Title: Effect of CSF1-Fc on liver metabolites in fed male C57BL/6J mice

Male C57BL/6J mice with free access to chow received four daily injections of either CSF1-Fc or saline, and their livers were analysed by targeted GC-MS. CSF1 is the main growth factor for macrophages, and the Fc fusion extends its half-life, so treatment greatly expands macrophage populations in tissues such as the liver.

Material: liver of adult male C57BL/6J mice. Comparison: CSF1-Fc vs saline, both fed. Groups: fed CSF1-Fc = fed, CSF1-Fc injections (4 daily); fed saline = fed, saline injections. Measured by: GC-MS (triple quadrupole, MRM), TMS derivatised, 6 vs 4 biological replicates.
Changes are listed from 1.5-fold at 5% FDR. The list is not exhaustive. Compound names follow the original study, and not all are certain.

Of 158 compounds tested, 13 were higher and 5 lower in “fed CSF1-Fc” than in “fed saline”.

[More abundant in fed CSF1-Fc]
Putrescine: 11-fold, 6/6 agree, q=5e-05; Phosphoethanolamine: 8.1-fold, 6/6 agree, q=3e-05; N-Acetylaspartic acid: 6.3-fold, 6/6 agree, q=3e-05; Threonic acid: 3.3-fold, 6/6 agree, q=0.04; Glutamic acid: 2.7-fold, 6/6 agree, q=0.0007; Cysteine: 2.4-fold, 6/6 agree, q=0.01; Aspartic acid: 2.1-fold, 6/6 agree, q=0.01; 3-Aminoglutaric acid: 2-fold, 6/6 agree, q=0.01; N-Formylmethionine: 1.8-fold, 6/6 agree, q=0.02; 1-Hexadecanol: 1.7-fold, 6/6 agree, q=0.02; Creatinine: 1.7-fold, 6/6 agree, q=0.01; Cholesterol: 1.7-fold, 6/6 agree, q=0.01; Cytosine: 1.7-fold, 6/6 agree, q=0.02.

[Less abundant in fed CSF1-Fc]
Sorbitol: 3.6-fold, 6/6 agree, q=0.02; Xanthosine: 3.3-fold, 6/6 agree, q=0.004; 3-Methyladipic acid: 2.4-fold, 6/6 agree, q=0.01; Glucosamine: 2.4-fold, 6/6 agree, q=0.0007; Xylitol: 2-fold, 6/6 agree, q=0.01.

The strongest rises are in putrescine (10.8-fold), phosphoethanolamine and N-acetylaspartic acid. Putrescine is the precursor of the polyamines that accompany cell growth and proliferation. Because CSF1-Fc expands liver macrophages, some differences may reflect a shift in cell types rather than altered metabolism within hepatocytes.